== Alpha-acetolactate decarboxylase (budA), Staphylococcus aureus ==

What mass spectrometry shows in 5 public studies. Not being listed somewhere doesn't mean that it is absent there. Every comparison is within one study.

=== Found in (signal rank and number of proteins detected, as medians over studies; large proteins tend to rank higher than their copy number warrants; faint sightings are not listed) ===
  cultured cells — #800 of 1400 (4 studies, 330 to 1000)

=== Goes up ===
  500 µM 2,2-dipyridyl (6 h) vs untreated [Staphylococcus aureus USA300 LAC wild-type cells grown in TSB]: 2.1-fold (n=3)

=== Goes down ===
  6 µM L15 (5 h) vs DMSO [Staphylococcus aureus USA300 Lac (JE2) cells]: 1.7-fold (n=4)
  cefazolin (16 µg/mL) vs untreated [Staphylococcus aureus USA300 JE2 cultures in BHI broth]: 1.9-fold (n=3)
  growth on bovine serum vs growth on BHI [Staphylococcus aureus JE2 (MRSA) cultures grown on agar]: 2.8-fold (n=5)
  growth in milk vs growth on BHI [Staphylococcus aureus JE2 (MRSA) cultures grown on agar]: 11-fold (n=5)
  growth in milk vs growth on bovine serum [Staphylococcus aureus JE2 (MRSA) cultures grown on agar]: 3.8-fold (n=5)